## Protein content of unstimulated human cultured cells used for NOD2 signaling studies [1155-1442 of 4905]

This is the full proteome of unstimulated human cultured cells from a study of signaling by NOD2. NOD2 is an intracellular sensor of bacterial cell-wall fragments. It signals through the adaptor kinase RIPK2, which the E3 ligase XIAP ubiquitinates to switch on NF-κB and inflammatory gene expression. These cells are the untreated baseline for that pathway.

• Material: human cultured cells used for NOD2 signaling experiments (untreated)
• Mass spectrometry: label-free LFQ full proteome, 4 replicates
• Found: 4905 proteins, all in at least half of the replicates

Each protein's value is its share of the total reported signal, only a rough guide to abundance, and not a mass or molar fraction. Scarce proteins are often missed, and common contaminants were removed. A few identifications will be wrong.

| rank | gene name | protein | abundance (%) | seen in |
| --- | --- | --- | --- | --- |
| 1155 | UFC1 | Ubiquitin-fold modifier-conjugating enzyme 1 | 0.012 | 4/4 |
| 1156 | GSS | Glutathione synthetase | 0.012 | 4/4 |
| 1157 | TUBA1C | Tubulin alpha-1C chain | 0.012 | 4/4 |
| 1158 | PTPN1 | Tyrosine-protein phosphatase non-receptor type 1 | 0.012 | 4/4 |
| 1159 | PGAM5 | Serine/threonine-protein phosphatase PGAM5, mitochondrial | 0.012 | 4/4 |
| 1160 | AHCTF1 | Protein ELYS | 0.012 | 4/4 |
| 1161 | OPA1 | Dynamin-like GTPase OPA1, mitochondrial | 0.012 | 4/4 |
| 1162 | PSMB3 | Proteasome subunit beta type-3 | 0.012 | 4/4 |
| 1163 | TUBG1/TUBG2 | Tubulin gamma-1 chain | 0.012 | 4/4 |
| 1164 | PYCR2 | Pyrroline-5-carboxylate reductase 2 | 0.012 | 4/4 |
| 1165 | POLR2B | DNA-directed RNA polymerase II subunit RPB2 | 0.012 | 4/4 |
| 1166 | PTPN11 | Tyrosine-protein phosphatase non-receptor type 11 | 0.012 | 4/4 |
| 1167 | PPP2R5D | Serine/threonine-protein phosphatase 2A 56 kDa regulatory subunit delta isoform | 0.012 | 4/4 |
| 1168 | PLXNB2 | Plexin-B2 | 0.012 | 4/4 |
| 1169 | PCNP | PEST proteolytic signal-containing nuclear protein | 0.012 | 4/4 |
| 1170 | ALDH16A1 | Aldehyde dehydrogenase family 16 member A1 | 0.012 | 4/4 |
| 1171 | GFM1 | Elongation factor G, mitochondrial | 0.012 | 4/4 |
| 1172 | TIMM13 | Mitochondrial import inner membrane translocase subunit Tim13 | 0.012 | 4/4 |
| 1173 | POLR2A | DNA-directed RNA polymerase II subunit RPB1 | 0.012 | 4/4 |
| 1174 | BTK | Tyrosine-protein kinase BTK | 0.012 | 4/4 |
| 1175 | PSMB4 | Proteasome subunit beta type-4 | 0.012 | 4/4 |
| 1176 | EMC1 | ER membrane protein complex subunit 1 | 0.012 | 4/4 |
| 1177 | CPNE3 | Copine-3 | 0.012 | 4/4 |
| 1178 | PPP6R1 | Serine/threonine-protein phosphatase 6 regulatory subunit 1 | 0.012 | 4/4 |
| 1179 | BAZ1B | Tyrosine-protein kinase BAZ1B | 0.012 | 4/4 |
| 1180 | CLTB | Clathrin light chain B | 0.012 | 4/4 |
| 1181 | PMPCB | Mitochondrial-processing peptidase subunit beta | 0.012 | 4/4 |
| 1182 | DDAH2 | Putative hydrolase DDAH2 | 0.012 | 4/4 |
| 1183 | EIF1AX | Eukaryotic translation initiation factor 1A, X-chromosomal | 0.012 | 4/4 |
| 1184 | ABRACL | Costars family protein ABRACL | 0.012 | 4/4 |
| 1185 | CTBP1 | C-terminal-binding protein 1 | 0.012 | 4/4 |
| 1186 | FAM50A | Protein FAM50A | 0.012 | 4/4 |
| 1187 | SACM1L | Phosphatidylinositol-3-phosphatase SAC1 | 0.012 | 4/4 |
| 1188 | POP1 | Ribonucleases P/MRP protein subunit POP1 | 0.012 | 4/4 |
| 1189 | CAPZA2 | F-actin-capping protein subunit alpha-2 | 0.012 | 4/4 |
| 1190 | AK4 | Adenylate kinase 4, mitochondrial | 0.012 | 4/4 |
| 1191 | OSBP | Oxysterol-binding protein 1 | 0.012 | 4/4 |
| 1192 | CPT1A | Carnitine O-palmitoyltransferase 1, liver isoform | 0.012 | 4/4 |
| 1193 | OTULINL | Inactive ubiquitin thioesterase OTULINL | 0.012 | 4/4 |
| 1194 | H1-10 | Histone H1.10 | 0.012 | 4/4 |
| 1195 | AP1M1 | AP-1 complex subunit mu-1 | 0.012 | 4/4 |
| 1196 | NADK2 | NAD kinase 2, mitochondrial | 0.011 | 4/4 |
| 1197 | PPP6C | Serine/threonine-protein phosphatase 6 catalytic subunit | 0.011 | 4/4 |
| 1198 | RAB11FIP1 | Rab11 family-interacting protein 1 | 0.011 | 4/4 |
| 1199 | SNRNP40 | U5 small nuclear ribonucleoprotein 40 kDa protein | 0.011 | 4/4 |
| 1200 | PPP3CA | Protein phosphatase 3 catalytic subunit alpha | 0.011 | 4/4 |
| 1201 | ATP6V1C1 | V-type proton ATPase subunit C 1 | 0.011 | 4/4 |
| 1202 | IPO4 | Importin-4 | 0.011 | 4/4 |
| 1203 | TMEM43 | Transmembrane protein 43 | 0.011 | 4/4 |
| 1204 | COPS2 | COP9 signalosome complex subunit 2 | 0.011 | 4/4 |
| 1205 | GYS1 | Glycogen [starch] synthase, muscle | 0.011 | 4/4 |
| 1206 | SSBP1 | Single-stranded DNA-binding protein, mitochondrial | 0.011 | 4/4 |
| 1207 | SH3BP1 | SH3 domain-binding protein 1 | 0.011 | 4/4 |
| 1208 | HK2 | Hexokinase-2 | 0.011 | 4/4 |
| 1209 | FADS2 | Acyl-CoA 6-desaturase | 0.011 | 4/4 |
| 1210 | RTRAF | RNA transcription, translation and transport factor protein | 0.011 | 4/4 |
| 1211 | BZW2 | eIF5-mimic protein 1 | 0.011 | 4/4 |
| 1212 | HEATR1 | HEAT repeat-containing protein 1 | 0.011 | 4/4 |
| 1213 | TOMM70 | Mitochondrial import receptor subunit TOM70 | 0.011 | 4/4 |
| 1214 | CPSF6 | Cleavage and polyadenylation specificity factor subunit 6 | 0.011 | 4/4 |
| 1215 | PFDN2 | Prefoldin subunit 2 | 0.011 | 4/4 |
| 1216 | DNPH1 | 5-hydroxymethyl-dUMP N-hydrolase | 0.011 | 4/4 |
| 1217 | SUCLA2 | Succinate--CoA ligase [ADP-forming] subunit beta, mitochondrial | 0.011 | 4/4 |
| 1218 | GAA | Lysosomal alpha-glucosidase | 0.011 | 4/4 |
| 1219 | CAB39 | Calcium-binding protein 39 | 0.011 | 4/4 |
| 1220 | TST | Thiosulfate sulfurtransferase | 0.011 | 4/4 |
| 1221 | M6PR | Cation-dependent mannose-6-phosphate receptor | 0.011 | 4/4 |
| 1222 | CBL | E3 ubiquitin-protein ligase CBL | 0.011 | 4/4 |
| 1223 | IMPA1 | Inositol monophosphatase 1 | 0.011 | 4/4 |
| 1224 | SERPINB6 | Serpin B6 | 0.011 | 4/4 |
| 1225 | GOLPH3 | Golgi phosphoprotein 3 | 0.011 | 4/4 |
| 1226 | CYB5B | Cytochrome b5 type B | 0.011 | 4/4 |
| 1227 | HLA-C | HLA class I histocompatibility antigen, C alpha chain | 0.011 | 4/4 |
| 1228 | MAGEB2 | Melanoma-associated antigen B2 | 0.011 | 4/4 |
| 1229 | SULT1A1/SULT1A2 | Sulfotransferase 1A1 | 0.011 | 4/4 |
| 1230 | UQCRQ | Cytochrome b-c1 complex subunit 8 | 0.011 | 4/4 |
| 1231 | SEPTIN9 | Septin-9 | 0.011 | 4/4 |
| 1232 | RBM15 | RNA-binding protein 15 | 0.011 | 4/4 |
| 1233 | ZRANB2 | Zinc finger Ran-binding domain-containing protein 2 | 0.011 | 4/4 |
| 1234 | HEXB | Beta-hexosaminidase subunit beta | 0.011 | 4/4 |
| 1235 | FAF1 | FAS-associated factor 1 | 0.011 | 4/4 |
| 1236 | DNAJB11 | DnaJ homolog subfamily B member 11 | 0.011 | 4/4 |
| 1237 | USP10 | Ubiquitin carboxyl-terminal hydrolase 10 | 0.011 | 4/4 |
| 1238 | CYCS | Cytochrome c | 0.011 | 4/4 |
| 1239 | TRMT10C | tRNA methyltransferase 10 homolog C | 0.011 | 4/4 |
| 1240 | SNRPE | Small nuclear ribonucleoprotein E | 0.011 | 4/4 |
| 1241 | IGF2BP2 | Insulin-like growth factor 2 mRNA-binding protein 2 | 0.011 | 4/4 |
| 1242 | NUCKS1 | Nuclear ubiquitous casein and cyclin-dependent kinase substrate 1 | 0.011 | 4/4 |
| 1243 | SDCBP | Syntenin-1 | 0.011 | 4/4 |
| 1244 | UROD | Uroporphyrinogen decarboxylase | 0.011 | 4/4 |
| 1245 | OGFR | Opioid growth factor receptor | 0.011 | 4/4 |
| 1246 | FAU | Ubiquitin-like FUBI-ribosomal protein eS30 fusion protein | 0.011 | 2/4 |
| 1247 | PAIP1 | Polyadenylate-binding protein-interacting protein 1 | 0.011 | 4/4 |
| 1248 | ATP6V1G1 | V-type proton ATPase subunit G 1 | 0.011 | 4/4 |
| 1249 | EBNA1BP2 | Probable rRNA-processing protein EBP2 | 0.011 | 4/4 |
| 1250 | H2AC14/H2AC12/H2AC11/… | Histone H2A type 1-J | 0.011 | 4/4 |
| 1251 | CUL4A | Cullin-4A | 0.011 | 4/4 |
| 1252 | PDAP1 | 28 kDa heat- and acid-stable phosphoprotein | 0.011 | 4/4 |
| 1253 | VRK1 | Serine/threonine-protein kinase VRK1 | 0.011 | 4/4 |
| 1254 | SEC24D | Protein transport protein Sec24D | 0.011 | 4/4 |
| 1255 | ADPGK | ADP-dependent glucokinase | 0.011 | 4/4 |
| 1256 | PDLIM5 | PDZ and LIM domain protein 5 | 0.011 | 4/4 |
| 1257 | PPP1R7 | Protein phosphatase 1 regulatory subunit 7 | 0.011 | 4/4 |
| 1258 | COX7C | Cytochrome c oxidase subunit 7C, mitochondrial | 0.011 | 4/4 |
| 1259 | ZFR | Zinc finger RNA-binding protein | 0.011 | 4/4 |
| 1260 | NUP133 | Nuclear pore complex protein Nup133 | 0.011 | 4/4 |
| 1261 | SLTM | SAFB-like transcription modulator | 0.011 | 4/4 |
| 1262 | KPNA1 | Importin subunit alpha-5 | 0.01 | 4/4 |
| 1263 | SDHB | Succinate dehydrogenase [ubiquinone] iron-sulfur subunit, mitochondrial | 0.01 | 4/4 |
| 1264 | CSK | Tyrosine-protein kinase CSK | 0.01 | 4/4 |
| 1265 | NCAPH | Condensin complex subunit 2 | 0.01 | 4/4 |
| 1266 | ERAP1 | Endoplasmic reticulum aminopeptidase 1 | 0.01 | 4/4 |
| 1267 | WDR43 | WD repeat-containing protein 43 | 0.01 | 4/4 |
| 1268 | CTSZ | Cathepsin Z | 0.01 | 4/4 |
| 1269 | UBE2K | Ubiquitin-conjugating enzyme E2 K | 0.01 | 4/4 |
| 1270 | PREB | Guanine nucleotide-exchange factor SEC12 | 0.01 | 4/4 |
| 1271 | EIF2B1 | Translation initiation factor eIF2B subunit alpha | 0.01 | 4/4 |
| 1272 | RBM12 | RNA-binding protein 12 | 0.01 | 4/4 |
| 1273 | TMED9 | Transmembrane emp24 domain-containing protein 9 | 0.01 | 4/4 |
| 1274 | SRI | Sorcin | 0.01 | 4/4 |
| 1275 | PRRC2A | Protein PRRC2A | 0.01 | 4/4 |
| 1276 | STT3B | Dolichyl-diphosphooligosaccharide--protein glycosyltransferase subunit STT3B | 0.01 | 4/4 |
| 1277 | BCCIP | BRCA2 and CDKN1A-interacting protein | 0.01 | 4/4 |
| 1278 | SLC25A11 | Mitochondrial 2-oxoglutarate/malate carrier protein | 0.01 | 4/4 |
| 1279 | SCAF11 | Protein SCAF11 | 0.01 | 4/4 |
| 1280 | DIS3 | Exosome complex exonuclease RRP44 | 0.01 | 4/4 |
| 1281 | SERPINB8 | Serpin B8 | 0.01 | 4/4 |
| 1282 | RAB3GAP2 | Rab3 GTPase-activating protein non-catalytic subunit | 0.01 | 4/4 |
| 1283 | TOP2B | DNA topoisomerase 2-beta | 0.01 | 4/4 |
| 1284 | SYMPK | Symplekin | 0.01 | 4/4 |
| 1285 | CDV3 | Protein CDV3 homolog | 0.01 | 4/4 |
| 1286 | U2SURP | U2 snRNP-associated SURP motif-containing protein | 0.01 | 4/4 |
| 1287 | GSTM3 | Glutathione S-transferase Mu 3 | 0.01 | 4/4 |
| 1288 | RAVER1 | Ribonucleoprotein PTB-binding 1 | 0.01 | 4/4 |
| 1289 | KDM4A | Lysine-specific demethylase 4A | 0.01 | 4/4 |
| 1290 | PKN1 | Serine/threonine-protein kinase N1 | 0.01 | 4/4 |
| 1291 | ATXN10 | Ataxin-10 | 0.01 | 4/4 |
| 1292 | NAE1 | NEDD8-activating enzyme E1 regulatory subunit | 0.01 | 4/4 |
| 1293 | VPS18 | Vacuolar protein sorting-associated protein 18 homolog | 0.01 | 4/4 |
| 1294 | MRTO4 | mRNA turnover protein 4 homolog | 0.01 | 4/4 |
| 1295 | WDR77 | Methylosome protein WDR77 | 0.01 | 4/4 |
| 1296 | OAT | Ornithine aminotransferase, mitochondrial | 0.01 | 4/4 |
| 1297 | CHORDC1 | Cysteine and histidine-rich domain-containing protein 1 | 0.01 | 4/4 |
| 1298 | METAP2 | Methionine aminopeptidase 2 | 0.01 | 4/4 |
| 1299 | EEF1A2 | Elongation factor 1-alpha 2 | 0.01 | 4/4 |
| 1300 | ERLIN1 | Erlin-1 | 0.01 | 4/4 |
| 1301 | PRKCA | Protein kinase C alpha type | 0.01 | 4/4 |
| 1302 | NCK2 | Cytoplasmic protein NCK2 | 0.01 | 4/4 |
| 1303 | UHRF1 | E3 ubiquitin-protein ligase UHRF1 | 0.01 | 4/4 |
| 1304 | PPIF | Peptidyl-prolyl cis-trans isomerase F, mitochondrial | 0.01 | 4/4 |
| 1305 | NUP62 | Nuclear pore glycoprotein p62 | 0.01 | 4/4 |
| 1306 | CASP1 | Caspase-1 | 0.01 | 4/4 |
| 1307 | SUPT5H | Transcription elongation factor SPT5 | 0.01 | 4/4 |
| 1308 | NDUFV1 | NADH dehydrogenase [ubiquinone] flavoprotein 1, mitochondrial | 0.01 | 4/4 |
| 1309 | NAA50 | N-alpha-acetyltransferase 50 | 0.01 | 4/4 |
| 1310 | SWAP70 | Switch-associated protein 70 | 0.01 | 4/4 |
| 1311 | NSDHL | Sterol-4-alpha-carboxylate 3-dehydrogenase, decarboxylating | 0.01 | 4/4 |
| 1312 | PSMB10 | Proteasome subunit beta type-10 | 0.01 | 4/4 |
| 1313 | BOP1 | Ribosome biogenesis protein BOP1 | 0.01 | 4/4 |
| 1314 | DAP | Death-associated protein 1 | 0.0099 | 4/4 |
| 1315 | PDCD5 | Programmed cell death protein 5 | 0.0099 | 4/4 |
| 1316 | NDUFS3 | NADH dehydrogenase [ubiquinone] iron-sulfur protein 3, mitochondrial | 0.0099 | 4/4 |
| 1317 | UBXN1 | UBX domain-containing protein 1 | 0.0099 | 4/4 |
| 1318 | GET3 | ATPase GET3 | 0.0099 | 4/4 |
| 1319 | PAFAH1B2 | Platelet-activating factor acetylhydrolase IB subunit alpha2 | 0.0099 | 4/4 |
| 1320 | PDXK | Pyridoxal kinase | 0.0099 | 4/4 |
| 1321 | RIF1 | Telomere-associated protein RIF1 | 0.0099 | 4/4 |
| 1322 | MPST | 3-mercaptopyruvate sulfurtransferase | 0.0098 | 4/4 |
| 1323 | ANKFY1 | Rabankyrin-5 | 0.0098 | 4/4 |
| 1324 | COPS4 | COP9 signalosome complex subunit 4 | 0.0098 | 4/4 |
| 1325 | KLC1 | Kinesin light chain 1 | 0.0098 | 4/4 |
| 1326 | RCN1 | Reticulocalbin-1 | 0.0098 | 4/4 |
| 1327 | PDLIM1 | PDZ and LIM domain protein 1 | 0.0098 | 4/4 |
| 1328 | SRPRB | Signal recognition particle receptor subunit beta | 0.0098 | 4/4 |
| 1329 | SMARCA4 | SWI/SNF-related matrix-associated actin-dependent regulator of chromatin subfamily A member 4 | 0.0098 | 4/4 |
| 1330 | AP1B1 | AP-1 complex subunit beta-1 | 0.0098 | 4/4 |
| 1331 | SRSF10 | Serine/arginine-rich splicing factor 10 | 0.0098 | 4/4 |
| 1332 | TM9SF2 | Transmembrane 9 superfamily member 2 | 0.0097 | 4/4 |
| 1333 | GOLGA2 | Golgin subfamily A member 2 | 0.0097 | 4/4 |
| 1334 | STUB1 | E3 ubiquitin-protein ligase CHIP | 0.0097 | 4/4 |
| 1335 | FAF2 | FAS-associated factor 2 | 0.0097 | 4/4 |
| 1336 | ARFGEF1 | Brefeldin A-inhibited guanine nucleotide-exchange protein 1 | 0.0097 | 4/4 |
| 1337 | TXLNA | Alpha-taxilin | 0.0097 | 4/4 |
| 1338 | CPPED1 | Serine/threonine-protein phosphatase CPPED1 | 0.0097 | 4/4 |
| 1339 | MTM1 | Myotubularin | 0.0097 | 4/4 |
| 1340 | NUDT5 | ADP-sugar pyrophosphatase | 0.0097 | 4/4 |
| 1341 | BLMH | Bleomycin hydrolase | 0.0096 | 4/4 |
| 1342 | MGST3 | Glutathione S-transferase 3, mitochondrial | 0.0096 | 4/4 |
| 1343 | TIAL1 | Nucleolysin TIAR | 0.0096 | 4/4 |
| 1344 | DRG1 | Developmentally-regulated GTP-binding protein 1 | 0.0096 | 4/4 |
| 1345 | UQCR10 | Cytochrome b-c1 complex subunit 9 | 0.0096 | 4/4 |
| 1346 | TBRG4 | FAST kinase domain-containing protein 4 | 0.0096 | 4/4 |
| 1347 | BPNT1 | 3'(2'),5'-bisphosphate nucleotidase 1 | 0.0096 | 4/4 |
| 1348 | LGALS3 | Galectin-3 | 0.0096 | 4/4 |
| 1349 | ARPC1A | Actin-related protein 2/3 complex subunit 1A | 0.0095 | 4/4 |
| 1350 | NUP107 | Nuclear pore complex protein Nup107 | 0.0095 | 4/4 |
| 1351 | LYN | Tyrosine-protein kinase Lyn | 0.0095 | 4/4 |
| 1352 | PRPF31 | U4/U6 small nuclear ribonucleoprotein Prp31 | 0.0095 | 4/4 |
| 1353 | LYAR | Cell growth-regulating nucleolar protein | 0.0095 | 4/4 |
| 1354 | THOC3 | THO complex subunit 3 | 0.0095 | 4/4 |
| 1355 | MVP | Major vault protein | 0.0095 | 4/4 |
| 1356 | CHMP4B | Charged multivesicular body protein 4b | 0.0095 | 4/4 |
| 1357 | PLRG1 | Pleiotropic regulator 1 | 0.0095 | 4/4 |
| 1358 | LAMTOR5 | Ragulator complex protein LAMTOR5 | 0.0094 | 4/4 |
| 1359 | BYSL | Bystin | 0.0094 | 4/4 |
| 1360 | TYMP | Thymidine phosphorylase | 0.0094 | 4/4 |
| 1361 | SEPTIN11 | Septin-11 | 0.0094 | 4/4 |
| 1362 | ZC3H15 | Zinc finger CCCH domain-containing protein 15 | 0.0094 | 4/4 |
| 1363 | SMAP2 | Stromal membrane-associated protein 2 | 0.0094 | 4/4 |
| 1364 | WDR12 | Ribosome biogenesis protein WDR12 | 0.0093 | 4/4 |
| 1365 | RTN1 | Reticulon-1 | 0.0093 | 4/4 |
| 1366 | SNRPD1 | Small nuclear ribonucleoprotein Sm D1 | 0.0093 | 4/4 |
| 1367 | TBL1XR1 | F-box-like/WD repeat-containing protein TBL1XR1 | 0.0093 | 4/4 |
| 1368 | BIN2 | Bridging integrator 2 | 0.0093 | 4/4 |
| 1369 | SRP54 | Signal recognition particle subunit SRP54 | 0.0093 | 4/4 |
| 1370 | CUL2 | Cullin-2 | 0.0093 | 4/4 |
| 1371 | ILK | Scaffold protein ILK | 0.0093 | 4/4 |
| 1372 | SNAP23 | Synaptosomal-associated protein 23 | 0.0093 | 4/4 |
| 1373 | FAH | Fumarylacetoacetase | 0.0093 | 4/4 |
| 1374 | TMED2 | Transmembrane emp24 domain-containing protein 2 | 0.0092 | 4/4 |
| 1375 | MTCH2 | Mitochondrial carrier homolog 2 | 0.0092 | 4/4 |
| 1376 | MYDGF | Myeloid-derived growth factor | 0.0092 | 4/4 |
| 1377 | ITGA4 | Integrin alpha-4 | 0.0092 | 4/4 |
| 1378 | USP15 | Ubiquitin carboxyl-terminal hydrolase 15 | 0.0092 | 4/4 |
| 1379 | NDUFA5 | NADH dehydrogenase [ubiquinone] 1 alpha subcomplex subunit 5 | 0.0091 | 4/4 |
| 1380 | GOLGB1 | Golgin subfamily B member 1 | 0.0091 | 4/4 |
| 1381 | TUBA1A/TUBA3E | Tubulin alpha-1A chain | 0.0091 | 4/4 |
| 1382 | NUDCD1 | NudC domain-containing protein 1 | 0.0091 | 4/4 |
| 1383 | LSM4 | U6 snRNA-associated Sm-like protein LSm4 | 0.0091 | 4/4 |
| 1384 | PPP6R3 | Serine/threonine-protein phosphatase 6 regulatory subunit 3 | 0.0091 | 4/4 |
| 1385 | HDGFL2 | Hepatoma-derived growth factor-related protein 2 | 0.0091 | 4/4 |
| 1386 | GTPBP4 | GTP-binding protein 4 | 0.0091 | 4/4 |
| 1387 | SMU1 | WD40 repeat-containing protein SMU1 | 0.0091 | 4/4 |
| 1388 | NDUFB10 | NADH dehydrogenase [ubiquinone] 1 beta subcomplex subunit 10 | 0.0091 | 4/4 |
| 1389 | COASY | Bifunctional coenzyme A synthase | 0.0091 | 4/4 |
| 1390 | SF3B6 | Splicing factor 3B subunit 6 | 0.0091 | 4/4 |
| 1391 | SNX5 | Sorting nexin-5 | 0.0091 | 4/4 |
| 1392 | MYO6 | Unconventional myosin-VI | 0.0091 | 4/4 |
| 1393 | CUTA | Protein CutA | 0.0091 | 4/4 |
| 1394 | TOMM40 | Mitochondrial import receptor subunit TOM40 homolog | 0.0091 | 4/4 |
| 1395 | WDFY1 | WD repeat and FYVE domain-containing protein 1 | 0.009 | 4/4 |
| 1396 | QPRT | Nicotinate-nucleotide pyrophosphorylase [carboxylating] | 0.009 | 4/4 |
| 1397 | STOML2 | Stomatin-like protein 2, mitochondrial | 0.009 | 4/4 |
| 1398 | ERO1A | ERO1-like protein alpha | 0.009 | 4/4 |
| 1399 | CSNK2A1/CSNK2A3 | Casein kinase II subunit alpha | 0.009 | 4/4 |
| 1400 | RAC1 | Ras-related C3 botulinum toxin substrate 1 | 0.009 | 4/4 |
| 1401 | DDX39A | ATP-dependent RNA helicase DDX39A | 0.009 | 4/4 |
| 1402 | DLAT | Dihydrolipoyllysine-residue acetyltransferase component of pyruvate dehydrogenase complex, mitochondrial | 0.009 | 4/4 |
| 1403 | PTK2B | Protein-tyrosine kinase 2-beta | 0.009 | 4/4 |
| 1404 | EIF4G3 | Eukaryotic translation initiation factor 4 gamma 3 | 0.0089 | 4/4 |
| 1405 | CTSC | Dipeptidyl peptidase 1 | 0.0089 | 4/4 |
| 1406 | RPAP3 | RNA polymerase II-associated protein 3 | 0.0089 | 4/4 |
| 1407 | ATP6V1H | V-type proton ATPase subunit H | 0.0089 | 4/4 |
| 1408 | APMAP | Adipocyte plasma membrane-associated protein | 0.0089 | 4/4 |
| 1409 | CARHSP1 | Calcium-regulated heat-stable protein 1 | 0.0089 | 4/4 |
| 1410 | KIF11 | Kinesin-like protein KIF11 | 0.0088 | 4/4 |
| 1411 | NUP153 | Nuclear pore complex protein Nup153 | 0.0088 | 4/4 |
| 1412 | MRC2 | C-type mannose receptor 2 | 0.0088 | 4/4 |
| 1413 | WDR5 | WD repeat-containing protein 5 | 0.0088 | 4/4 |
| 1414 | RPS24 | Small ribosomal subunit protein eS24 | 0.0088 | 4/4 |
| 1415 | EPS15L1 | Epidermal growth factor receptor substrate 15-like 1 | 0.0088 | 4/4 |
| 1416 | PLPBP | Pyridoxal phosphate homeostasis protein | 0.0088 | 4/4 |
| 1417 | LRPAP1 | Alpha-2-macroglobulin receptor-associated protein | 0.0088 | 4/4 |
| 1418 | UCHL3 | Ubiquitin carboxyl-terminal hydrolase isozyme L3 | 0.0088 | 4/4 |
| 1419 | CDK6 | Cyclin-dependent kinase 6 | 0.0088 | 4/4 |
| 1420 | NDUFA10 | NADH dehydrogenase [ubiquinone] 1 alpha subcomplex subunit 10, mitochondrial | 0.0087 | 4/4 |
| 1421 | MTHFD2 | Bifunctional methylenetetrahydrofolate dehydrogenase/cyclohydrolase, mitochondrial | 0.0087 | 4/4 |
| 1422 | CEP170 | Centrosomal protein of 170 kDa | 0.0087 | 4/4 |
| 1423 | ZNG1A/ZNG1C/ZNG1E | Zinc-regulated GTPase metalloprotein activator 1A | 0.0087 | 4/4 |
| 1424 | ACO1 | Cytoplasmic aconitate hydratase | 0.0087 | 4/4 |
| 1425 | TSPO | Translocator protein | 0.0087 | 4/4 |
| 1426 | NUDT2 | Bis(5'-nucleosyl)-tetraphosphatase [asymmetrical] | 0.0087 | 4/4 |
| 1427 | SYNPO2 | Synaptopodin-2 | 0.0087 | 4/4 |
| 1428 | CRKL | Crk-like protein | 0.0087 | 4/4 |
| 1429 | NUFIP2 | FMR1-interacting protein NUFIP2 | 0.0087 | 4/4 |
| 1430 | DHX30 | ATP-dependent RNA helicase DHX30 | 0.0086 | 4/4 |
| 1431 | PYCR1 | Pyrroline-5-carboxylate reductase 1, mitochondrial | 0.0086 | 4/4 |
| 1432 | LACTB2 | Endoribonuclease LACTB2 | 0.0086 | 4/4 |
| 1433 | LUC7L3 | Luc7-like protein 3 | 0.0086 | 4/4 |
| 1434 | LYPLA2 | Acyl-protein thioesterase 2 | 0.0086 | 4/4 |
| 1435 | HMBS | Porphobilinogen deaminase | 0.0086 | 4/4 |
| 1436 | STRBP | Spermatid perinuclear RNA-binding protein | 0.0086 | 4/4 |
| 1437 | SH3GLB1 | Endophilin-B1 | 0.0086 | 4/4 |
| 1438 | ARFGAP2 | ADP-ribosylation factor GTPase-activating protein 2 | 0.0086 | 4/4 |
| 1439 | UFL1 | E3 UFM1-protein ligase 1 | 0.0086 | 4/4 |
| 1440 | PRKCB | Protein kinase C beta type | 0.0086 | 4/4 |
| 1441 | TIMM8B | Mitochondrial import inner membrane translocase subunit Tim8 B | 0.0086 | 4/4 |
| 1442 | NOP2 | 28S rRNA (cytosine(4447)-C(5))-methyltransferase | 0.0086 | 4/4 |